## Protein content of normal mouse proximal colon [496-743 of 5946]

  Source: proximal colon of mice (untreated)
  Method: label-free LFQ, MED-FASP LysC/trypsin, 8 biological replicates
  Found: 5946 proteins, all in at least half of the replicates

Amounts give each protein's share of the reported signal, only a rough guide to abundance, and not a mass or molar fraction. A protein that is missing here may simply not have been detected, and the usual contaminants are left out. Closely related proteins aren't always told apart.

symbol	accession	protein	abundance (%)	seen_in
Gcn1	E9PVA8	Stalled ribosome sensor GCN1	0.04	8/8
Npm1	Q61937	Nucleophosmin	0.04	8/8
Cmas	Q99KK2	N-acylneuraminate cytidylyltransferase	0.04	8/8
Ak3	Q9WTP7	GTP:AMP phosphotransferase AK3, mitochondrial	0.04	8/8
Gpa33	Q9JKA5	Cell surface A33 antigen	0.039	8/8
Efhd2	Q9D8Y0	EF-hand domain-containing protein D2	0.039	8/8
Rps25	P62852	Small ribosomal subunit protein eS25	0.039	8/8
Aldob	Q91Y97	Fructose-bisphosphate aldolase B	0.039	8/8
Rpl9	P51410	Large ribosomal subunit protein uL6	0.039	8/8
Rpl31	P62900	Large ribosomal subunit protein eL31	0.039	8/8
Rpl27	P61358	Large ribosomal subunit protein eL27	0.039	8/8
Entpd5	Q9WUZ9	Ectonucleoside triphosphate diphosphohydrolase 5	0.039	8/8
Rhoa	Q9QUI0	Transforming protein RhoA	0.039	8/8
Gnb1	P62874	Guanine nucleotide-binding protein G(I)/G(S)/G(T) subunit beta-1	0.039	8/8
Ndufa12	Q7TMF3	NADH dehydrogenase [ubiquinone] 1 alpha subcomplex subunit 12	0.039	8/8
Hnrnpab	Q99020	Heterogeneous nuclear ribonucleoprotein A/B	0.039	8/8
Snrnp200	Q6P4T2	U5 small nuclear ribonucleoprotein 200 kDa helicase	0.039	8/8
Mapk1	P63085	Mitogen-activated protein kinase 1	0.039	8/8
Wars1	P32921	Tryptophan--tRNA ligase, cytoplasmic	0.039	8/8
Fhl1	P97447	Four and a half LIM domains protein 1	0.038	8/8
Apeh	Q8R146	Acylamino-acid-releasing enzyme	0.038	8/8
Rbmxl1	Q91VM5	RNA binding motif protein, X-linked-like-1	0.038	8/8
Iars2	Q8BIJ6	Isoleucine--tRNA ligase, mitochondrial	0.038	8/8
Hmgb2	P30681	High mobility group protein B2	0.038	8/8
Hsd17b10	O08756	3-hydroxyacyl-CoA dehydrogenase type-2	0.038	8/8
Cryl1	Q99KP3	Lambda-crystallin homolog	0.038	8/8
G6pdx	Q00612	Glucose-6-phosphate 1-dehydrogenase X	0.038	8/8
Adk	P55264	Adenosine kinase	0.038	8/8
Uso1	Q9Z1Z0	General vesicular transport factor p115	0.037	8/8
Hnrnpf	Q9Z2X1	Heterogeneous nuclear ribonucleoprotein F	0.037	8/8
Npepps	Q11011	Puromycin-sensitive aminopeptidase	0.037	8/8
Mybbp1a	Q7TPV4	Myb-binding protein 1A	0.037	8/8
Sf3b3	Q921M3	Splicing factor 3B subunit 3	0.037	8/8
Atp5mg	Q9CPQ8	ATP synthase F(0) complex subunit g, mitochondrial	0.037	8/8
Trap1	Q9CQN1	Heat shock protein 75 kDa, mitochondrial	0.037	8/8
Aspn	Q99MQ4	Asporin	0.037	8/8
Eif2s3x	Q9Z0N1	Eukaryotic translation initiation factor 2 subunit 3, X-linked	0.037	8/8
Mpst	Q99J99	3-mercaptopyruvate sulfurtransferase	0.037	8/8
Lasp1	Q61792	LIM and SH3 domain protein 1	0.037	8/8
Ube2n	P61089	Ubiquitin-conjugating enzyme E2 N	0.037	8/8
Hao2	Q9NYQ2	2-Hydroxyacid oxidase 2	0.037	8/8
Gstm2	P15626	Glutathione S-transferase Mu 2	0.037	8/8
Sf3b1	Q99NB9	Splicing factor 3B subunit 1	0.036	8/8
Itgb4	A2A863	Integrin beta-4	0.036	8/8
Lrba	E9Q3Y4	Lipopolysaccharide-responsive and beige-like anchor protein	0.036	8/8
Myo18a	Q9JMH9	Unconventional myosin-XVIIIa	0.036	8/8
Myo1c	Q9WTI7	Unconventional myosin-Ic	0.036	8/8
Nmes1	Q810Q5	Normal mucosa of esophagus-specific gene 1 protein	0.036	8/8
Fbp2	P70695	Fructose-1,6-bisphosphatase isozyme 2	0.036	8/8
Q91V76	Q91V76	Ester hydrolase C11orf54 homolog	0.036	8/8
Sec23b	Q9D662	Protein transport protein Sec23B	0.036	8/8
Rps15a	P62245	Small ribosomal subunit protein uS8	0.036	8/8
Atp2b1	G5E829	Plasma membrane calcium-transporting ATPase 1	0.036	8/8
Ahcyl2	F8WGT1	Adenosylhomocysteinase	0.036	8/8
Trim28	Q62318	Transcription intermediary factor 1-beta	0.036	8/8
Serpinh1	P19324	Serpin H1	0.035	8/8
Arf5	P84084	ADP-ribosylation factor 5	0.035	8/8
Gnai2	P08752	Guanine nucleotide-binding protein G(i) subunit alpha-2	0.035	8/8
Spr	Q91XH5	Sepiapterin reductase	0.035	8/8
Galnt12	Q8BGT9	Polypeptide N-acetylgalactosaminyltransferase 12	0.035	8/8
Arhgap1	Q5FWK3	Rho GTPase-activating protein 1	0.035	8/8
Hsd17b2	P51658	Estradiol 17-beta-dehydrogenase 2	0.035	8/8
Eef1b	O70251	Elongation factor 1-beta	0.035	8/8
Mapk3	Q63844	Mitogen-activated protein kinase 3	0.035	8/8
Pck2	Q8BH04	Phosphoenolpyruvate carboxykinase [GTP], mitochondrial	0.035	8/8
Srsf2	Q62093	Serine/arginine-rich splicing factor 2	0.035	8/8
Rps12	P63323	Small ribosomal subunit protein eS12	0.035	8/8
Psmd1	Q3TXS7	26S proteasome non-ATPase regulatory subunit 1	0.035	8/8
Matr3	Q8K310	Matrin-3	0.035	8/8
Serpina3k	P07759	Serine protease inhibitor A3K	0.035	8/8
Txnrd1	Q9JMH6	Thioredoxin reductase 1, cytoplasmic	0.035	8/8
Pklr	P53657	Pyruvate kinase PKLR	0.035	8/8
Anp32a	O35381	Acidic leucine-rich nuclear phosphoprotein 32 family member A	0.035	8/8
Fth1	P09528	Ferritin heavy chain	0.034	8/8
Pdia5	Q921X9	Protein disulfide-isomerase A5	0.034	8/8
Rpl18a	P62717	Large ribosomal subunit protein eL20	0.034	8/8
Erp44	Q9D1Q6	Endoplasmic reticulum resident protein 44	0.034	8/8
Ces1f	Q91WU0	Carboxylesterase 1F	0.034	8/8
Ppp1r1b	Q60829	Protein phosphatase 1 regulatory subunit 1B	0.034	8/8
Numa1	E9Q7G0	Nuclear mitotic apparatus protein 1	0.034	8/8
Atp6v1a	P50516	V-type proton ATPase catalytic subunit A	0.034	8/8
Pcca	Q91ZA3	Propionyl-CoA carboxylase alpha chain, mitochondrial	0.034	8/8
Golph3l	Q8R088	Golgi phosphoprotein 3-like	0.034	8/8
Cyp2s1	Q9DBX6	Cytochrome P450 2S1	0.034	8/8
Rab14	Q91V41	Ras-related protein Rab-14	0.034	8/8
Anxa3	O35639	Annexin A3	0.034	8/8
Plcb3	P51432	1-phosphatidylinositol 4,5-bisphosphate phosphodiesterase beta-3	0.034	8/8
Huwe1	Q7TMY8	E3 ubiquitin-protein ligase HUWE1	0.034	8/8
Slc25a35	Q5SWT3	Solute carrier family 25 member 35	0.033	8/8
Nono	Q99K48	Non-POU domain-containing octamer-binding protein	0.033	8/8
Me2	Q99KE1	NAD-dependent malic enzyme, mitochondrial	0.033	8/8
Golgb1	E9QAH1	Golgin B1	0.033	8/8
Dnm1l	Q8K1M6	Dynamin-1-like protein	0.033	8/8
Mars1	Q68FL6	Methionine--tRNA ligase, cytoplasmic	0.033	8/8
Srrm2	Q8BTI8	Serine/arginine repetitive matrix protein 2	0.033	8/8
Rpl24	Q8BP67	Large ribosomal subunit protein eL24	0.033	8/8
Eif4h	Q9WUK2	Eukaryotic translation initiation factor 4H	0.033	8/8
Aldh18a1	Q9Z110	Delta-1-pyrroline-5-carboxylate synthase	0.033	8/8
Lmo7	E9PYF4	LIM domain only 7	0.033	8/8
Anxa13	Q99JG3	Annexin A13	0.033	8/8
Oxct1	Q9D0K2	Succinyl-CoA:3-ketoacid coenzyme A transferase 1, mitochondrial	0.033	8/8
Rpl21	O09167	Large ribosomal subunit protein eL21	0.033	8/8
Ywhaq	P68254	14-3-3 protein theta	0.033	8/8
Tardbp	Q921F2	TAR DNA-binding protein 43	0.033	8/8
Pnp	P23492	Purine nucleoside phosphorylase	0.033	8/8
Elavl1	P70372	ELAV-like protein 1	0.033	8/8
Mogs	Q80UM7	Mannosyl-oligosaccharide glucosidase	0.033	8/8
Vat1	Q62465	Synaptic vesicle membrane protein VAT-1 homolog	0.033	8/8
Atad3a	Q925I1	ATPase family AAA domain-containing protein 3A	0.033	8/8
Ywhah	P68510	14-3-3 protein eta	0.032	8/8
Fam162a	Q9D6U8	Protein FAM162A	0.032	8/8
Got1	P05201	Aspartate aminotransferase, cytoplasmic	0.032	8/8
Srsf3	P84104	Serine/arginine-rich splicing factor 3	0.032	8/8
Ndufs2	Q91WD5	NADH dehydrogenase [ubiquinone] iron-sulfur protein 2, mitochondrial	0.032	8/8
Cttn	Q60598	Src substrate cortactin	0.032	8/8
Lamc1	P02468	Laminin subunit gamma-1	0.032	8/8
Ndufa10	Q99LC3	NADH dehydrogenase [ubiquinone] 1 alpha subcomplex subunit 10, mitochondrial	0.032	8/8
Psmc6	P62334	26S proteasome regulatory subunit 10B	0.032	8/8
Eif3c	Q8R1B4	Eukaryotic translation initiation factor 3 subunit C	0.032	8/8
Niban1	Q3UW53	Protein Niban 1	0.032	8/8
C3	P01027	Complement C3	0.032	8/8
Serpina1e	Q00898	Alpha-1-antitrypsin 1-5	0.032	8/8
Tm9sf4	Q8BH24	Transmembrane 9 superfamily member 4	0.032	8/8
Lonp1	Q8CGK3	Lon protease homolog, mitochondrial	0.032	8/8
Arpc1b	Q9WV32	Actin-related protein 2/3 complex subunit 1B	0.032	8/8
Esd	Q9R0P3	S-formylglutathione hydrolase	0.032	8/8
Mia3	Q8BI84	Transport and Golgi organization protein 1 homolog	0.032	8/8
Nnt	Q61941	NAD(P) transhydrogenase, mitochondrial	0.032	8/8
Cotl1	Q9CQI6	Coactosin-like protein	0.032	8/8
Sars1	P26638	Serine--tRNA ligase, cytoplasmic	0.031	8/8
Rnh1	Q91VI7	Ribonuclease inhibitor	0.031	8/8
Park7	Q99LX0	Parkinson disease protein 7 homolog	0.031	8/8
Pycard	Q9EPB4	Apoptosis-associated speck-like protein containing a CARD	0.031	8/8
Ap1g1	P22892	AP-1 complex subunit gamma-1	0.031	8/8
Atp5if1	O35143	ATPase inhibitor, mitochondrial	0.031	8/8
Cpne3	Q8BT60	Copine-3	0.031	8/8
Ces1	Q8VCC2	Liver carboxylesterase 1	0.031	8/8
Rab5c	P35278	Ras-related protein Rab-5C	0.031	8/8
Gsdmc2	Q2KHK6	Gasdermin-C2	0.031	8/8
Pmm2	Q9Z2M7	Phosphomannomutase 2	0.031	8/8
Bsg	P18572	Basigin	0.031	8/8
Rpl32	P62911	Large ribosomal subunit protein eL32	0.031	8/8
Vdac3	Q60931	Non-selective voltage-gated ion channel VDAC3	0.031	8/8
Cat	P24270	Catalase	0.031	8/8
Lad1	P57016	Ladinin-1	0.031	8/8
Ndufa13	Q9ERS2	NADH dehydrogenase [ubiquinone] 1 alpha subcomplex subunit 13	0.031	8/8
B3galt5	Q9JI67	Beta-1,3-galactosyltransferase 5	0.031	8/8
Samm50	Q8BGH2	Sorting and assembly machinery component 50 homolog	0.031	8/8
Bcap31	Q61335	B-cell receptor-associated protein 31	0.031	8/8
Rps28	P62858	Small ribosomal subunit protein eS28	0.031	8/8
Uap1	Q91YN5	UDP-N-acetylhexosamine pyrophosphorylase	0.031	8/8
Ckap4	Q8BMK4	Cytoskeleton-associated protein 4	0.03	8/8
Tmed10	Q9D1D4	Transmembrane emp24 domain-containing protein 10	0.03	8/8
Ybx3	Q9JKB3	Y-box-binding protein 3	0.03	8/8
Kif5b	Q61768	Kinesin-1 heavy chain	0.03	8/8
Psmd5	Q8BJY1	26S proteasome non-ATPase regulatory subunit 5	0.03	8/8
G3bp2	P97379	Ras GTPase-activating protein-binding protein 2	0.03	8/8
Msn	P26041	Moesin	0.03	8/8
B3gnt3	Q5JCS9	N-acetyllactosaminide beta-1,3-N-acetylglucosaminyltransferase 3	0.03	8/8
Slc25a13	Q9QXX4	Electrogenic aspartate/glutamate antiporter SLC25A13, mitochondrial	0.03	8/8
Eci1	P42125	Enoyl-CoA delta isomerase 1, mitochondrial	0.03	8/8
Capn2	O08529	Calpain-2 catalytic subunit	0.03	8/8
Ptpn12	P35831	Tyrosine-protein phosphatase non-receptor type 12	0.03	4/8
Gpd2	Q64521	Glycerol-3-phosphate dehydrogenase, mitochondrial	0.03	8/8
Ehhadh	Q9DBM2	Peroxisomal bifunctional enzyme	0.03	8/8
Fam3d	P97805	Protein FAM3D	0.03	8/8
Col12a1	Q60847	Collagen alpha-1(XII) chain	0.03	8/8
Hint1	P70349	Adenosine 5'-monophosphoramidase HINT1	0.03	8/8
Pebp1	P70296	Phosphatidylethanolamine-binding protein 1	0.03	8/8
Rbm14	Q8C2Q3	RNA-binding protein 14	0.029	8/8
Lum	P51885	Lumican	0.029	8/8
Snrnp70	Q62376	U1 small nuclear ribonucleoprotein 70 kDa	0.029	8/8
Fn1	A0A087WSN6	Fibronectin	0.029	8/8
Arl6ip5	Q8R5J9	PRA1 family protein 3	0.029	8/8
Gsr	P47791	Glutathione reductase, mitochondrial	0.029	8/8
Gars1	Q9CZD3	Glycine--tRNA ligase	0.029	8/8
Bpnt1	Q9Z0S1	3'(2'),5'-bisphosphate nucleotidase 1	0.029	8/8
Cnnm4	Q69ZF7	Metal transporter CNNM4	0.029	8/8
Aars1	Q8BGQ7	Alanine--tRNA ligase, cytoplasmic	0.029	8/8
Psmb4	P99026	Proteasome subunit beta type-4	0.029	8/8
Hnrnpd	Q60668	Heterogeneous nuclear ribonucleoprotein D0	0.029	8/8
Hnrnpr	Q8VHM5	Heterogeneous nuclear ribonucleoprotein Q	0.029	8/8
Pafah1b3	Q61205	Platelet-activating factor acetylhydrolase IB subunit alpha1	0.029	8/8
Serpina1d	Q00897	Alpha-1-antitrypsin 1-4	0.029	8/8
Cstb	Q62426	Cystatin-B	0.029	8/8
Copg2	Q9QXK3	Coatomer subunit gamma-2	0.029	8/8
H2ax	P27661	Histone H2AX	0.029	8/8
Psmd3	P14685	26S proteasome non-ATPase regulatory subunit 3	0.029	8/8
Pzp	Q61838	Pregnancy zone protein	0.029	8/8
Misp	Q9D279	Mitotic interactor and substrate of PLK1	0.029	8/8
Cndp2	Q9D1A2	Cytosolic non-specific dipeptidase	0.029	8/8
Slc25a10	Q9QZD8	Mitochondrial dicarboxylate carrier	0.028	8/8
Sod2	P09671	Superoxide dismutase [Mn], mitochondrial	0.028	8/8
Clint1	Q99KN9	Clathrin interactor 1	0.028	8/8
Eif4a3	Q91VC3	Eukaryotic initiation factor 4A-III	0.028	8/8
Ybx1	P62960	Y-box-binding protein 1	0.028	8/8
Ddb1	Q3U1J4	DNA damage-binding protein 1	0.028	8/8
Psma6	Q9QUM9	Proteasome subunit alpha type-6	0.028	8/8
Eif3b	Q8JZQ9	Eukaryotic translation initiation factor 3 subunit B	0.028	8/8
Rps10	A0A3B2W864		0.028	8/8
Gmppa	Q922H4	Mannose-1-phosphate guanylyltransferase regulatory subunit alpha	0.028	8/8
Lama5	Q61001	Laminin subunit alpha-5	0.028	8/8
Eif3f	Q9DCH4	Eukaryotic translation initiation factor 3 subunit F	0.028	8/8
Ssb	P32067	Lupus La protein homolog	0.028	8/8
Rab2a	P53994	Ras-related protein Rab-2A	0.028	8/8
Acss1	Q99NB1	Acetyl-coenzyme A synthetase 2-like, mitochondrial	0.028	8/8
Set	Q9EQU5	Protein SET	0.028	8/8
Chga	P26339	Chromogranin-A	0.028	8/8
Rpl34	Q9D1R9	Large ribosomal subunit protein eL34	0.028	8/8
Emilin1	Q99K41	EMILIN-1	0.028	8/8
Bcat2	O35855	Branched-chain-amino-acid aminotransferase, mitochondrial	0.028	8/8
Fus	P56959	RNA-binding protein FUS	0.028	8/8
Abcc3	B2RX12	ATP-binding cassette sub-family C member 3	0.028	8/8
Cad	B2RQC6	Multifunctional protein CAD	0.028	8/8
Stim1	P70302	Stromal interaction molecule 1	0.028	8/8
Rtcb	Q99LF4	RNA-splicing ligase RtcB homolog	0.028	8/8
Hnrnpc	Q9Z204	Heterogeneous nuclear ribonucleoproteins C1/C2	0.028	8/8
Gmppb	Q8BTZ7	Mannose-1-phosphate guanylyltransferase catalytic subunit beta	0.028	8/8
Rer1	Q9CQU3	Protein RER1	0.028	8/8
Hpx	Q91X72	Hemopexin	0.028	8/8
Rad23b	P54728	UV excision repair protein RAD23 homolog B	0.028	8/8
Rpl35a	O55142	Large ribosomal subunit protein eL33	0.028	8/8
Ftl1	P29391	Ferritin light chain 1	0.028	8/8
Pgm3	Q9CYR6	Phosphoacetylglucosamine mutase	0.028	8/8
Sult1b1	Q9QWG7	Sulfotransferase 1B1	0.028	8/8
Aldh3a2	P47740	Aldehyde dehydrogenase family 3 member A2	0.027	8/8
Gnb2	P62880	Guanine nucleotide-binding protein G(I)/G(S)/G(T) subunit beta-2	0.027	8/8
Tmed7	D3YZZ5	Transmembrane emp24 domain-containing protein 7	0.027	8/8
Hid1	Q8R1F6	Protein HID1	0.027	8/8
Hsd17b12	O70503	Very-long-chain 3-oxoacyl-CoA reductase	0.027	8/8
Atp5me	Q06185	ATP synthase F(0) complex subunit e, mitochondrial	0.027	8/8
Rplp1	P47955	Large ribosomal subunit protein P1	0.027	8/8
Apoa1	Q00623	Apolipoprotein A-I	0.027	8/8
Prelp	Q9JK53	Prolargin	0.027	8/8
Eif3e	P60229	Eukaryotic translation initiation factor 3 subunit E	0.027	8/8
Dctn1	O08788	Dynactin subunit 1	0.027	8/8
Ndufa6	Q9CQZ5	NADH dehydrogenase [ubiquinone] 1 alpha subcomplex subunit 6	0.027	8/8
Manf	Q9CXI5	Mesencephalic astrocyte-derived neurotrophic factor	0.027	8/8
H1-1	P43275	Histone H1.1	0.027	8/8
Gpd1l	Q3ULJ0	Glycerol-3-phosphate dehydrogenase 1-like protein	0.027	8/8
Flnc	Q8VHX6	Filamin-C	0.027	8/8
Iars1	Q8BU30	Isoleucine--tRNA ligase, cytoplasmic	0.027	8/8
Psmc5	P62196	26S proteasome regulatory subunit 8	0.027	8/8
Ndufs7	Q9DC70	NADH dehydrogenase [ubiquinone] iron-sulfur protein 7, mitochondrial	0.026	8/8
Otc	P11725	Ornithine transcarbamylase, mitochondrial	0.026	8/8
Hint2	Q9D0S9	Adenosine 5'-monophosphoramidase HINT2	0.026	8/8
Cltb	Q6IRU5	Clathrin light chain B	0.026	8/8
Ap2b1	Q9DBG3	AP-2 complex subunit beta	0.026	8/8